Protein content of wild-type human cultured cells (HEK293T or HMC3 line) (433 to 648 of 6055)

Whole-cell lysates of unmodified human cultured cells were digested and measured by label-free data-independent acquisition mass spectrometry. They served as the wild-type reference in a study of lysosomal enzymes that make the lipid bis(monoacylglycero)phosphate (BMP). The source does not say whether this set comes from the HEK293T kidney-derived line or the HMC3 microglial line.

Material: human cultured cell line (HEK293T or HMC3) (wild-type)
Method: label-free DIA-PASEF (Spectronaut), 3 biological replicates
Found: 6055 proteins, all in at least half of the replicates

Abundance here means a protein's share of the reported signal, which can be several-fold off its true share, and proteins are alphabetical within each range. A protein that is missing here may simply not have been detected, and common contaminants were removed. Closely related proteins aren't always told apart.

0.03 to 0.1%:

| gene name | description |
| --- | --- |
| ACADM | Medium-chain specific acyl-CoA dehydrogenase, mitochondrial |
| ACP1 | Low molecular weight phosphotyrosine protein phosphatase |
| AKR1B1 | Aldo-keto reductase family 1 member B1 |
| ALDH18A1 | Delta-1-pyrroline-5-carboxylate synthase |
| ANXA2 | Annexin A2 |
| ANXA6 | Annexin A6 |
| AP2B1 | AP-2 complex subunit beta |
| ATAD3A | ATPase family AAA domain-containing protein 3A |
| ATP5F1D | ATP synthase F(1) complex subunit delta, mitochondrial |
| ATP5MG | ATP synthase F(0) complex subunit g, mitochondrial |
| ATP5PO | ATP synthase peripheral stalk subunit OSCP, mitochondrial |
| BANF1 | Barrier-to-autointegration factor |
| BCLAF1 | Bcl-2-associated transcription factor 1 |
| BUB3 | Mitotic checkpoint protein BUB3 |
| CAPZA1 | F-actin-capping protein subunit alpha-1 |
| CCDC124 | Coiled-coil domain-containing protein 124 |
| CFL2 | Cofilin-2 |
| COPA | Coatomer subunit alpha |
| COPB2 | Coatomer subunit beta' |
| COPZ1 | Coatomer subunit zeta-1 |
| COX4I1 | Cytochrome c oxidase subunit 4 isoform 1, mitochondrial |
| COX5A | Cytochrome c oxidase subunit 5A, mitochondrial |
| COX5B | Cytochrome c oxidase subunit 5B, mitochondrial |
| CPSF6 | Cleavage and polyadenylation specificity factor subunit 6 |
| CUTA | Protein CutA |
| DCTN2 | Dynactin subunit 2 |
| DDB1 | DNA damage-binding protein 1 |
| DDT | D-dopachrome decarboxylase |
| DDX17 | Probable ATP-dependent RNA helicase DDX17 |
| DDX18 | ATP-dependent RNA helicase DDX18 |
| DDX50 | ATP-dependent RNA helicase DDX50 |
| DDX6 | Probable ATP-dependent RNA helicase DDX6 |
| DEK | Protein DEK |
| DHX15 | ATP-dependent RNA helicase DHX15 |
| DIABLO | Diablo IAP-binding mitochondrial protein |
| DNAJA1 | DnaJ homolog subfamily A member 1 |
| DSTN | Destrin |
| DUT | Deoxyuridine 5'-triphosphate nucleotidohydrolase, mitochondrial |
| EBNA1BP2 | Probable rRNA-processing protein EBP2 |
| ECHS1 | Enoyl Coenzyme A hydratase, short chain, 1, mitochondrial |
| EIF2S3 | Eukaryotic translation initiation factor 2 subunit 3 |
| EIF3D | Eukaryotic translation initiation factor 3 subunit D |
| EIF3E | Eukaryotic translation initiation factor 3 subunit E |
| EIF3H | Eukaryotic translation initiation factor 3 subunit H |
| EIF4A3 | Eukaryotic initiation factor 4A-III |
| EIF4E | Eukaryotic translation initiation factor 4E |
| EIF5B | Eukaryotic translation initiation factor 5B |
| ETFB | Electron transfer flavoprotein subunit beta |
| FBLL1 | RNA 2'-O-methyltransferase FBLL1 |
| FDPS | Farnesyl pyrophosphate synthase |
| FKBP1A | Peptidyl-prolyl cis-trans isomerase FKBP1A |
| FSCN1 | Fascin |
| FUS | RNA-binding protein FUS |
| G3V325 | cDNA FLJ56092, highly similar to Pentatricopeptide repeat protein 1 |
| GLOD4 | Glyoxalase domain-containing protein 4 |
| GMPS | GMP synthase [glutamine-hydrolyzing] |
| GSPT1 | Eukaryotic peptide chain release factor GTP-binding subunit ERF3A |
| GTPBP4 | GTP-binding protein 4 |
| HACD3 | Very-long-chain (3R)-3-hydroxyacyl-CoA dehydratase 3 |
| HADH | Hydroxyacyl-coenzyme A dehydrogenase, mitochondrial |
| HARS1 | Histidine--tRNA ligase, cytoplasmic |
| HCFC1 | Host cell factor 1 |
| HINT1 | Adenosine 5'-monophosphoramidase HINT1 |
| HNRNPA0 | Heterogeneous nuclear ribonucleoprotein A0 |
| HYOU1 | Hypoxia up-regulated protein 1 |
| IMMT | MICOS complex subunit MIC60 |
| IRS4 | Insulin receptor substrate 4 |
| K7ELL7 | Glucosidase 2 subunit beta |
| LARS1 | Leucine--tRNA ligase, cytoplasmic |
| LOC392748 | 40S ribosomal protein S27 |
| MAD2L1 | Mitotic spindle assembly checkpoint protein MAD2A |
| MAGOHB | Protein mago nashi homolog 2 |
| MAP4 | Microtubule-associated protein 4 |
| MARCKS | Myristoylated alanine-rich C-kinase substrate |
| MAT2A | S-adenosylmethionine synthase isoform type-2 |
| MCM2 | DNA replication licensing factor MCM2 |
| MCM4 | DNA replication licensing factor MCM4 |
| MCM6 | DNA replication licensing factor MCM6 |
| MRI1 | Methylthioribose-1-phosphate isomerase |
| MTHFD2 | Bifunctional methylenetetrahydrofolate dehydrogenase/cyclohydrolase, mitochondrial |
| MYH10 | Myosin-10 |
| NAA15 | N-alpha-acetyltransferase 15, NatA auxiliary subunit |
| NAP1L4 | Nucleosome assembly protein 1-like 4 |
| NOLC1 | Nucleolar and coiled-body phosphoprotein 1 |
| PABPC4 | Polyadenylate-binding protein 4 |
| PDCD5 | Programmed cell death protein 5 |
| PDCD6IP | Programmed cell death 6-interacting protein |
| PDHB | Pyruvate dehydrogenase E1 component subunit beta, mitochondrial |
| PGRMC1 | Membrane-associated progesterone receptor component 1 |
| PPP1CC | Serine/threonine-protein phosphatase PP1-gamma catalytic subunit |
| PRDX5 | Peroxiredoxin-5, mitochondrial |
| PRMT5 | Protein arginine N-methyltransferase 5 |
| PRPF19 | Pre-mRNA-processing factor 19 |
| PSMA6 | Proteasome subunit alpha type-6 |
| PSMB4 | Proteasome subunit beta type-4 |
| PSMB5 | Proteasome subunit beta type-5 |
| PSMC2 | 26S proteasome regulatory subunit 7 |
| PSMC4 | 26S proteasome regulatory subunit 6B |
| PSMC5 | 26S proteasome regulatory subunit 8 |
| PYGL | Glycogen phosphorylase, liver form |
| RAC3 | Ras-related C3 botulinum toxin substrate 3 |
| RAD23B | UV excision repair protein RAD23 homolog B |
| RANGAP1 | Ran GTPase-activating protein 1 |
| RCC1 | Regulator of chromosome condensation |
| RNH1 | Ribonuclease inhibitor |
| RPA2 | Replication protein A 32 kDa subunit |
| RPL10 | Large ribosomal subunit protein uL16 |
| RPL21 | Large ribosomal subunit protein eL21 |
| RPL34 | Large ribosomal subunit protein eL34 |
| RPN2 | Dolichyl-diphosphooligosaccharide--protein glycosyltransferase subunit 2 |
| RPS10 | Small ribosomal subunit protein eS10 |
| RPS23 | Small ribosomal subunit protein uS12 |
| RPS24 | Small ribosomal subunit protein eS24 |
| RTRAF | RNA transcription, translation and transport factor protein |
| SAR1A | Small COPII coat GTPase SAR1A |
| SARS1 | Serine--tRNA ligase, cytoplasmic |
| SF1 | Splicing factor 1 |
| SHMT2 | Serine hydroxymethyltransferase, mitochondrial |
| SLC25A3 | Solute carrier family 25 member 3 |
| SLC3A2 | Amino acid transporter heavy chain SLC3A2 |
| SND1 | Staphylococcal nuclease domain-containing protein 1 |
| SNRPA | U1 small nuclear ribonucleoprotein A |
| SNRPD1 | Small nuclear ribonucleoprotein Sm D1 |
| SNRPGP15/SNRPG | Putative small nuclear ribonucleoprotein G-like protein 15 |
| SNU13 | NHP2-like protein 1 |
| SPTAN1 | Spectrin alpha chain, non-erythrocytic 1 |
| SRP68 | Signal recognition particle subunit SRP68 |
| SRP9 | Signal recognition particle 9 kDa protein |
| SRRM2 | Serine/arginine repetitive matrix protein 2 |
| SSRP1 | FACT complex subunit SSRP1 |
| TARDBP | TAR DNA-binding protein 43 |
| TARS1 | Threonine--tRNA ligase 1, cytoplasmic |
| TMSB10 | Thymosin beta-10 |
| TOMM22 | Mitochondrial import receptor subunit TOM22 homolog |
| TOMM70 | Mitochondrial import receptor subunit TOM70 |
| U2AF2 | Splicing factor U2AF 65 kDa subunit |
| UBE2D2 | Ubiquitin-conjugating enzyme E2 D2 |
| VCL | Vinculin |
| VTA1 | Vacuolar protein sorting-associated protein VTA1 homolog |

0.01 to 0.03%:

| symbol | protein |
| --- | --- |
| ABRACL | Costars family protein ABRACL |
| ACTR1A | Alpha-centractin |
| ACTR3 | Actin-related protein 3 |
| ADH5 | Alcohol dehydrogenase class-3 |
| ADRM1 | Proteasomal ubiquitin receptor ADRM1 |
| ADSL | Adenylosuccinate lyase |
| AIMP1 | Aminoacyl tRNA synthase complex-interacting multifunctional protein 1 |
| ARF4 | ADP-ribosylation factor 4 |
| ARPC4 | Actin-related protein 2/3 complex subunit 4 |
| ATP2A2 | Sarcoplasmic/endoplasmic reticulum calcium ATPase 2 |
| ATP5ME | ATP synthase F(0) complex subunit e, mitochondrial |
| BZW1 | eIF5-mimic protein 2 |
| CDK2 | Cyclin-dependent kinase 2 |
| CKMT1A | Creatine kinase U-type, mitochondrial |
| COPB1 | Coatomer subunit beta |
| COPE | Coatomer subunit epsilon |
| CTTN | Src substrate cortactin |
| CYCS | Cytochrome c |
| DNAJC8 | DnaJ homolog subfamily C member 8 |
| DYNC1H1 | Cytoplasmic dynein 1 heavy chain 1 |
| E5RI56 | S-phase kinase-associated protein 1 |
| EIF3M | Eukaryotic translation initiation factor 3 subunit M |
| EIF4B | Eukaryotic translation initiation factor 4B |
| EIF5 | Eukaryotic translation initiation factor 5 |
| EMD | Emerin |
| EMG1 | Ribosomal RNA small subunit methyltransferase NEP1 |
| EPRS1 | Bifunctional glutamate/proline--tRNA ligase |
| ETF1 | Eukaryotic peptide chain release factor subunit 1 |
| ETFA | Electron transfer flavoprotein subunit alpha, mitochondrial |
| EXOSC4 | Exosome complex component RRP41 |
| FARSB | Phenylalanine--tRNA ligase beta subunit |
| GNL3 | Guanine nucleotide-binding protein-like 3 |
| GRB2 | Growth factor receptor-bound protein 2 |
| HADHA | Trifunctional enzyme subunit alpha, mitochondrial |
| I1SRC5 | UBE2L3/KRAS fusion protein |
| IDH1 | Isocitrate dehydrogenase [NADP] cytoplasmic |
| KCTD12 | BTB/POZ domain-containing protein KCTD12 |
| LARP1 | La-related protein 1 |
| LBR | Delta(14)-sterol reductase LBR |
| MSN | Moesin |
| MYBBP1A | Myb-binding protein 1A |
| NAMPT | Nicotinamide phosphoribosyltransferase |
| NANS | N-acetylneuraminate-9-phosphate synthase |
| NDUFA4 | Cytochrome c oxidase subunit NDUFA4 |
| NSDHL | Sterol-4-alpha-carboxylate 3-dehydrogenase, decarboxylating |
| PAFAH1B2 | Platelet-activating factor acetylhydrolase IB subunit alpha2 |
| PFDN2 | Prefoldin subunit 2 |
| PGAM5 | Serine/threonine-protein phosphatase PGAM5, mitochondrial |
| PITRM1 | Presequence protease, mitochondrial |
| PPP1CB | Serine/threonine-protein phosphatase PP1-beta catalytic subunit |
| PRKAR2A | cAMP-dependent protein kinase type II-alpha regulatory subunit |
| PRPF8 | Pre-mRNA-processing-splicing factor 8 |
| PSMD13 | 26S proteasome non-ATPase regulatory subunit 13 |
| PSMD4 | 26S proteasome non-ATPase regulatory subunit 4 |
| RAP1B | Ras-related protein Rap-1b |
| RPL37A | Large ribosomal subunit protein eL43 |
| RPL7L1 | Ribosomal protein uL30-like |
| RTCB | RNA-splicing ligase RtcB homolog |
| SAFB | Scaffold attachment factor B1 |
| SF3A1 | Splicing factor 3A subunit 1 |
| SF3A3 | Splicing factor 3A subunit 3 |
| SH3BGRL | Adapter SH3BGRL |
| SNRNP40 | U5 small nuclear ribonucleoprotein 40 kDa protein |
| SNRPF | Small nuclear ribonucleoprotein F |
| SRP72 | Signal recognition particle subunit SRP72 |
| SRSF6 | Serine/arginine-rich splicing factor 6 |
| TIMM13 | Mitochondrial import inner membrane translocase subunit Tim13 |
| TLN1 | Talin-1 |
| TMX1 | Thioredoxin-related transmembrane protein 1 |
| TSN | Translin |
| TSR1 | Pre-rRNA-processing protein TSR1 homolog |
| UBE2V2 | Ubiquitin-conjugating enzyme E2 variant 2 |
| UQCRC1 | Cytochrome b-c1 complex subunit 1, mitochondrial |
| USP14 | Ubiquitin carboxyl-terminal hydrolase 14 |
| VPS35 | Vacuolar protein sorting-associated protein 35 |
| WARS1 | Tryptophan--tRNA ligase, cytoplasmic |
| XPO1 | Exportin-1 |